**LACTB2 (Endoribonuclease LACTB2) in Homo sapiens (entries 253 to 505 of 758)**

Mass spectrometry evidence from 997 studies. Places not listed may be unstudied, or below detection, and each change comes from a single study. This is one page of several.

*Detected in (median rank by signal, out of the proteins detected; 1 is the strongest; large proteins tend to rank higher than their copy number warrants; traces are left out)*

- H292 cells [no. 1000 of 1700 (1 study)]
- visceral adipose tissue [no. 980 of 1600 (1 study)]
- LS174T cells [no. 1700 of 4700 (2 studies, 1100 to 2300)]
- urothelial cells (Homo sapiens with BK polyomavirus) [no. 2200 of 7500 (1 study)]
- A1847 cells [no. 1600 of 4400 (1 study)]
- prostate cancer organoids [no. 2100 of 7100 (1 study)]
- SCaBER cells [no. 1800 of 5400 (1 study)]
- white matter [no. 2100 of 6900 (1 study)]
- heart [no. 1400 of 3100 (4 studies, 990 to 2200)]
- RPE1 cells [no. 1800 of 5100 (2 studies, 1300 to 2300)]
- 293T cells [no. 1900 of 5400 (2 studies, 1500 to 2200)]
- CFPAC-1 cells [no. 1200 of 2200 (2 studies, 1100 to 1200)]
- iPSC-derived neuronal cells [no. 2200 of 7600 (1 study)]
- 22Rv1 cells [no. 1800 of 5100 (8 studies, middle half 1300 to 2000)]
- coronary artery endothelial cells [no. 1600 of 3900 (2 studies)]
- UM-UC-3 cells [no. 1600 of 4100 (2 studies, 1600 to 1700)]
- skin organoid epidermis [no. 2100 of 7100 (1 study)]
- SW1990 cells [no. 2100 of 7000 (1 study)]
- TT cells [no. 2300 of 8100 (1 study)]
- bile [no. 1200 of 2000 (2 studies, 1100 to 1200)]
- 92-1 cells [no. 1400 of 2900 (1 study)]
- 293T cells (Homo sapiens with Severe acute respiratory syndrome coronavirus 2) [no. 2200 of 7600 (1 study)]
- pancreatic cancer cell lines [no. 1500 of 3500 (1 study)]
- urothelial cells [no. 2200 of 7500 (1 study)]
- HMy2.C1R cells [no. 2300 of 7700 (1 study)]
- OCI cells [no. 1400 of 2900 (1 study)]
- BJ fibroblasts [no. 1300 of 2500 (1 study)]
- DLD-1 cells [no. 1800 of 4600 (7 studies, 1200 to 3100)]
- MM.1S cells [no. 2000 of 5600 (8 studies, middle half 1700 to 2500)]
- NCI-H838 cells [no. 1500 of 3100 (1 study)]
- myocardium [no. 2000 of 6000 (1 study)]
- SK-MEL-147 cells [no. 2300 of 8000 (1 study)]
- heart left ventricle [no. 2200 of 6800 (2 studies, 1900 to 2400)]
- ECRF24 cells [no. 1500 of 3300 (1 study)]
- GAMG cells [no. 2200 of 7000 (2 studies, 1800 to 2600)]
- bronchial epithelial cells (Homo sapiens with Severe acute respiratory syndrome coronavirus 2) [no. 1900 of 5400 (1 study)]
- oocytes [no. 1200 of 1900 (1 study)]
- synovial fibroblasts [no. 1700 of 4100 (2 studies, 1400 to 1900)]
- MCF-7 cells [no. 2000 of 5700 (22 studies, middle half 1600 to 2600)]
- K562 cells [no. 2000 of 5900 (23 studies, middle half 1600 to 2500)]
- HEK293A cells [no. 1800 of 4400 (1 study)]
- AC16 cells [no. 2100 of 6500 (2 studies, 1400 to 2900)]
- kidney organoids [no. 1700 of 4200 (1 study)]
- pancreas [no. 2100 of 6200 (3 studies, 1300 to 2700)]
- SD-1 cells [no. 2000 of 5700 (1 study)]
- synovial membrane [no. 2200 of 7000 (1 study)]
- mesenchymal stem cells [no. 2100 of 6300 (3 studies, 1600 to 2200)]
- UT-7 cells [no. 2000 of 5900 (1 study)]
- MDA-MB-468 cells [no. 2000 of 5400 (4 studies, 1800 to 2700)]
- Ewing sarcoma cells [no. 2300 of 7300 (1 study)]
- HEK293T cells [no. 2000 of 5500 (39 studies, middle half 1300 to 2300)]
- iPSC-derived microglia [no. 2200 of 6700 (2 studies)]
- alveolar type 2 epithelial cells [no. 1400 of 2600 (1 study)]
- MDA-MB-231 cells [no. 1800 of 4600 (32 studies, middle half 1500 to 2200)]
- pancreatic islets [no. 2300 of 6900 (1 study)]
- pancreatic tumor [no. 2500 of 8200 (2 studies, 2300 to 2600)]
- bronchial epithelial cells (Homo sapiens with Severe acute respiratory syndrome-related coronavirus) [no. 2000 of 5400 (1 study)]
- DAOY cells [no. 2100 of 5900 (2 studies, 2000 to 2200)]
- macrophages [no. 1600 of 3600 (2 studies, 1200 to 2100)]
- right ventricle myocardium [no. 1400 of 2600 (1 study)]
- lung [no. 2300 of 7300 (4 studies, 1600 to 2700)]
- EGI-1 cells [no. 2100 of 5800 (1 study)]
- urothelial tumoroids [no. 1700 of 3800 (1 study)]
- MEG-01 cells [no. 2300 of 7300 (2 studies, 2100 to 2600)]
- TEX cells [no. 2300 of 6800 (1 study)]
- KM12C cells [no. 2300 of 6800 (1 study)]
- patient-derived glioblastoma cells [no. 1800 of 4100 (1 study)]
- skeletal muscle [no. 1600 of 3200 (7 studies, 1100 to 3100)]
- nasal epithelium ALI culture [no. 1800 of 4300 (1 study)]
- HEK293 cells [no. 2300 of 6600 (39 studies, middle half 1900 to 2800)]
- nasal epithelium ALI culture (Homo sapiens with Severe acute respiratory syndrome coronavirus 2) [no. 1800 of 4300 (1 study)]
- SeAx cells [no. 1600 of 3500 (1 study)]
- neural progenitor cells [no. 2400 of 7300 (3 studies, 1800 to 3500)]
- PANC-1 and stellate cell co-culture [no. 1300 of 2200 (1 study)]
- ovarian clear cell carcinoma cells [no. 2200 of 6100 (1 study)]
- T-REx-293 cells [no. 2400 of 7100 (2 studies, 2300 to 2400)]
- metastatic pancreatic ductal adenocarcinoma tumor [no. 2300 of 7000 (1 study)]
- iPSC-derived midbrain progenitor cells [no. 2300 of 6700 (1 study)]
- dental pulp stem cells [no. 1900 of 4400 (1 study)]
- MCF7-TR cells [no. 1600 of 3100 (1 study)]
- neutrophils [no. 1800 of 3900 (2 studies, 1700 to 1900)]
- fibroblasts (Homo sapiens with Human betaherpesvirus 5) [no. 2400 of 6900 (1 study)]
- HPDE cells [no. 1400 of 2500 (1 study)]
- bone marrow plasma cells [no. 2000 of 4900 (2 studies, 1600 to 2500)]
- MRC-5 cells (Homo sapiens with Simian adenovirus Y25 with Severe acute respiratory syndrome coronavirus 2) [no. 2200 of 5900 (1 study)]
- ES-2 cells [no. 2000 of 4800 (1 study)]
- epithelial cells [no. 1500 of 2900 (1 study)]
- RT-112 cells [no. 1500 of 2600 (2 studies, 1200 to 1700)]
- EOL-1 cells [no. 2200 of 5900 (1 study)]
- osteoblasts [no. 2400 of 7100 (1 study)]
- leukemic stem/progenitor cells [no. 2600 of 7800 (1 study)]
- stem cell-derived cerebral organoids [no. 2200 of 5600 (1 study)]
- pancreatic cancer cells [no. 2100 of 5100 (2 studies, 1600 to 2600)]
- OV231 cells [no. 2500 of 7200 (1 study)]
- SU.86.86 cells [no. 2600 of 7900 (1 study)]
- tear fluid [no. 1600 of 3000 (3 studies, 1600 to 1700)]
- NCI-H929 cells [no. 2700 of 8500 (1 study)]
- cortical organoids [no. 2000 of 4800 (3 studies, 1900 to 2100)]
- left ventricle myocardium [no. 1500 of 2700 (2 studies, 1500 to 1600)]
- RERF-LC-KJ cells [no. 1700 of 3300 (1 study)]
- HFE145 cells [no. 1400 of 2400 (1 study)]
- MKN45 cells [no. 1500 of 2400 (1 study)]
- RPTEC/TERT1 cells [no. 1500 of 2700 (1 study)]
- WaGa cells (Homo sapiens with Merkel cell polyomavirus) [no. 1900 of 4200 (1 study)]
- BJ-5ta cells [no. 2400 of 6400 (1 study)]
- MIA PaCa-2 cells [no. 2300 of 6100 (9 studies, middle half 2200 to 3000)]
- granulosa cells [no. 2000 of 4600 (3 studies, 2000 to 2700)]
- MKN cells [no. 1400 of 2200 (1 study)]
- HT-1080 cells [no. 2100 of 5000 (5 studies, 1700 to 4100)]
- HCT-15 cells [no. 2300 of 5900 (2 studies, 1800 to 2800)]
- CD4+ T cells [no. 2600 of 7700 (2 studies, 1400 to 3900)]
- SK-OV-3 cells [no. 2100 of 4900 (2 studies, 1700 to 2500)]
- mobilized peripheral blood CD34+ cells [no. 2800 of 8300 (1 study)]
- HMEC-1 cells [no. 1700 of 3300 (1 study)]
- BE(2)-C cells [no. 2600 of 7400 (1 study)]
- exocrine pancreas [no. 2300 of 5800 (2 studies, 2100 to 2500)]
- monocyte-derived mature dendritic cells [no. 1900 of 3900 (1 study)]
- U251 cells [no. 2200 of 5400 (3 studies, 1800 to 4000)]
- brown adipocytes [no. 1700 of 3100 (1 study)]
- SK-N-BE(2) cells [no. 2500 of 6600 (2 studies, 2200 to 2800)]
- mature monocyte-derived dendritic cells (Homo sapiens with human herpesvirus 1) [no. 1900 of 3800 (1 study)]
- GSC456 glioblastoma stem cells [no. 2600 of 7000 (1 study)]
- embryoid bodies [no. 2600 of 7200 (1 study)]
- HAP1 cells [no. 2600 of 7100 (10 studies, middle half 2100 to 2900)]
- double-positive cells [no. 2300 of 5800 (1 study)]
- subcutaneous adipose tissue [no. 1900 of 3900 (3 studies, 1000 to 3000)]
- NCI-H2030 cells [no. 2300 of 5600 (2 studies, 1800 to 2800)]
- peripheral blood mononuclear cells [no. 2400 of 6100 (4 studies, 2000 to 3400)]
- lymphoma cell lines [no. 3000 of 9100 (1 study)]
- Ramos cells [no. 2300 of 5500 (4 studies, 1800 to 3000)]
- CD34+ hematopoietic stem/progenitor cells [no. 2600 of 7000 (1 study)]
- ileum [no. 1800 of 3500 (1 study)]
- ascending colon [no. 1500 of 2300 (1 study)]
- iPSC-derived myoblasts [no. 2400 of 5700 (1 study)]
- MKL-1 cells (Homo sapiens with Merkel cell polyomavirus) [no. 2000 of 3900 (1 study)]
- SK-MEL-2 cells [no. 2500 of 6600 (1 study)]
- HepG2 cells [no. 2500 of 6200 (19 studies, middle half 1800 to 3000)]
- midbrain organoids [no. 2500 of 6300 (1 study)]
- RD cells [no. 2800 of 7700 (2 studies, 2600 to 2900)]
- hippocampus [no. 2200 of 4800 (1 study)]
- triple-negative breast cancer cells [no. 1500 of 2300 (1 study)]
- luminal progenitor cells [no. 2400 of 5800 (1 study)]
- colorectal tumor [no. 2300 of 5100 (4 studies, 1500 to 3400)]
- SUIT-2 cells [no. 1500 of 2300 (2 studies, 1500 to 1600)]
- ovarian tumor [no. 2700 of 7300 (3 studies, 2600 to 3400)]
- differentiated neural progenitor cells [no. 2500 of 5900 (1 study)]
- Flp-In 293 cells [no. 2800 of 7700 (1 study)]
- NALM-6 cells [no. 2900 of 8100 (1 study)]
- SIG-M5 cells [no. 2400 of 5800 (1 study)]
- pluripotent stem cells [no. 2400 of 5600 (1 study)]
- colon mucosa [no. 2200 of 4600 (2 studies, 1800 to 2500)]
- Ewing sarcoma xenograft tumors (Homo sapiens with Mus musculus) [no. 2400 of 5600 (1 study)]
- Flp-In T-REx 293 cells [no. 2900 of 8300 (1 study)]
- thoracic aorta [no. 2700 of 6800 (1 study)]
- colon organoids [no. 1900 of 3300 (3 studies, 910 to 5100)]
- acute myeloid leukemia cells [no. 2100 of 4300 (1 study)]
- limbal epithelial stem cells [no. 2100 of 4100 (1 study)]
- osteosarcoma cells [no. 2700 of 7100 (1 study)]
- giant cell tumor of bone cells [no. 2700 of 7000 (1 study)]
- HFF-1 cells [no. 2200 of 4700 (4 studies, 1200 to 2800)]
- RMG-1 cells [no. 1700 of 2500 (1 study)]
- NB1 cells [no. 3000 of 8300 (2 studies, 2800 to 3200)]
- HUVEC-CS cells [no. 2500 of 5900 (1 study)]
- adrenal medulla [no. 1600 of 2400 (1 study)]
- blastocyst [no. 2500 of 5800 (1 study)]
- KYSE-270 cells [no. 3000 of 8300 (1 study)]
- A673 cells [no. 2600 of 5900 (2 studies, 2200 to 2900)]
- U2OS cells [no. 2700 of 6500 (14 studies, middle half 2000 to 3200)]
- RD cells (Homo sapiens with Enterovirus A71) [no. 1700 of 2600 (1 study)]
- T cells [no. 2000 of 3700 (3 studies, 1900 to 2600)]
- BEAS-2B cells [no. 2400 of 5100 (2 studies, 1500 to 3300)]
- iPSC-derived astrocytes (Homo sapiens with JC polyomavirus) [no. 2900 of 7600 (1 study)]
- myospheres [no. 1700 of 2500 (1 study)]
- naive pluripotent stem cells [no. 2200 of 4300 (1 study)]
- SiHa cells (Homo sapiens with Human papillomavirus type 16) [no. 2100 of 3900 (1 study)]
- bone marrow mesenchymal stromal cells [no. 2400 of 4800 (2 studies, 2300 to 2500)]
- brain [no. 2500 of 5500 (2 studies, 2000 to 3100)]
- soleus muscle [no. 2300 of 4700 (2 studies, 1500 to 3200)]
- C3A cells [no. 2000 of 3400 (1 study)]
- esophagus [no. 2700 of 5900 (2 studies, 2100 to 3200)]
- Tig120 fibroblasts [no. 2000 of 3500 (1 study)]
- HMC3 cells [no. 3100 of 8100 (2 studies, 2800 to 3400)]
- SW1710 cells [no. 1700 of 2500 (1 study)]
- dermal fibroblasts [no. 2600 of 5700 (5 studies, 1400 to 3400)]
- iPSC-derived cardiomyocyte differentiation culture [no. 2300 of 4400 (1 study)]
- monocyte-derived mature dendritic cells (Homo sapiens with Human alphaherpesvirus 1) [no. 2200 of 3900 (1 study)]
- induced hepatocytes [no. 2700 of 5900 (1 study)]
- Jurkat cells [no. 2900 of 7100 (10 studies, middle half 2300 to 3500)]
- NT2-D1 cells [no. 2400 of 4800 (1 study)]
- endometrium [no. 2200 of 4000 (1 study)]
- JJN-3 cells [no. 3200 of 8400 (1 study)]
- SK-N-BE(2) cells (Homo sapiens with Human alphaherpesvirus 3) [no. 2600 of 5600 (1 study)]
- induced pluripotent stem cells [no. 3100 of 7700 (12 studies, middle half 2500 to 3500)]
- colon [no. 2300 of 4400 (5 studies, 2000 to 2700)]
- OVSAHO cells [no. 2500 of 5000 (1 study)]
- H4 neuroglioma cells [no. 2100 of 3500 (1 study)]
- QH cells [no. 2100 of 3500 (1 study)]
- keratinocytes [no. 2300 of 4200 (5 studies, 900 to 2700)]
- anterior lens capsule [no. 2600 of 5500 (1 study)]
- RC-K8 cells [no. 3100 of 7800 (1 study)]
- HPNE cells [no. 2500 of 4900 (1 study)]
- muscle-tendon tissue [no. 1900 of 3000 (1 study)]
- MFM223 and MDA-MB-231 cells [no. 3000 of 6900 (1 study)]
- skin fibroblasts [no. 2500 of 4900 (4 studies, 1900 to 4100)]
- chronic lymphocytic leukemia cells [no. 2100 of 3400 (2 studies, 2000 to 2200)]
- MOLT-16 cells [no. 2100 of 3400 (1 study)]
- brainstem [no. 2300 of 4000 (1 study)]
- circulating osteoprogenitor cells [no. 1900 of 2900 (1 study)]
- hTERT RPE-1 cells [no. 3100 of 7100 (3 studies, 2200 to 3400)]
- LOUCY cells [no. 2200 of 3600 (1 study)]
- pleura [no. 2700 of 5500 (1 study)]
- HFFF-TERT fibroblasts (Homo sapiens with human cytomegalovirus) [no. 2800 of 5800 (1 study)]
- CCRF-CEM cells [no. 2200 of 3600 (1 study)]
- pancreatic tumor epithelium [no. 2100 of 3200 (1 study)]
- HGEK-16 gingival keratinocytes (Homo sapiens with Aggregatibacter aphrophilus with Aggregatibacter actinomycetemcomitans) [no. 2100 of 3300 (1 study)]
- OMM2.3 cells [no. 2100 of 3300 (1 study)]
- H1975 cells [no. 2000 of 3000 (1 study)]
- melanoma cells [no. 2900 of 6100 (2 studies, 2800 to 3000)]
- naive T cells [no. 2700 of 5400 (1 study)]
- frontal cortex [no. 2800 of 5500 (2 studies, 1900 to 3700)]
- breast tumor [no. 2400 of 4100 (1 study)]
- HSC-6 cells [no. 2100 of 3200 (1 study)]
- SK-HEP-1 cells [no. 2300 of 3600 (1 study)]
- trophectoderm-like cells [no. 3500 of 8600 (1 study)]
- HGEK-16 gingival keratinocytes (Homo sapiens with Aggregatibacter aphrophilus) [no. 2200 of 3300 (1 study)]
- iPSC-derived cardiomyocytes [no. 3000 of 6400 (4 studies, 2200 to 4300)]
- VCaP cells [no. 3000 of 6300 (2 studies, 2800 to 3200)]
- BeWo b30 cells [no. 2400 of 4000 (1 study)]
- LGG275 astrocytoma cells [no. 2700 of 5300 (1 study)]
- cerebral organoids [no. 2900 of 6100 (7 studies, 1200 to 3600)]
- LM3 cells [no. 2700 of 5300 (1 study)]
- pancreatic stroma [no. 2700 of 5300 (1 study)]
- coronary artery smooth muscle cells [no. 2300 of 3600 (2 studies, 2000 to 2600)]
- memory T cells [no. 2800 of 5500 (1 study)]
- fibroblasts (Homo sapiens with Murine respirovirus) [no. 3200 of 7300 (1 study)]
- hepatic stellate cells [no. 3000 of 6400 (1 study)]
- pancreatic duct-like organoids [no. 2700 of 5200 (2 studies, 2600 to 2900)]
- SH-SY5Y cells [no. 3500 of 8400 (9 studies, middle half 3300 to 4100)]
- fibroblasts [no. 3300 of 7300 (3 studies, 2200 to 4900)]
- MelJuSo cells [no. 2700 of 5000 (2 studies, 2100 to 3300)]
- HFF-1 cells (Homo sapiens with Human betaherpesvirus 5) [no. 2700 of 5100 (1 study)]
- SUM159PT cells [no. 3000 of 6000 (4 studies, 1600 to 3800)]
- prostate [no. 2600 of 4700 (2 studies, 1200 to 4000)]
- Huh7 xenograft tumor (Homo sapiens with Mus musculus) [no. 2600 of 4400 (1 study)]
- SCC-25 cells [no. 2200 of 3300 (1 study)]
- SK-N-BE(2)-C cells [no. 2600 of 4700 (1 study)]
- MD55A3 cells [no. 3400 of 7700 (1 study)]
- NCI-H1650 cells [no. 2200 of 3300 (1 study)]
- skin [no. 2700 of 4700 (3 studies, 2000 to 3500)]
- bone marrow mesenchymal progenitor cells [no. 2300 of 3500 (1 study)]
- cerebral cortex [no. 3100 of 6200 (2 studies, 2900 to 3200)]
- IMR-90 cells [no. 3400 of 7500 (1 study)]
- astrocytes (Homo sapiens with Human immunodeficiency virus 1 with Severe acute respiratory syndrome coronavirus 2) [no. 2900 of 5600 (1 study)]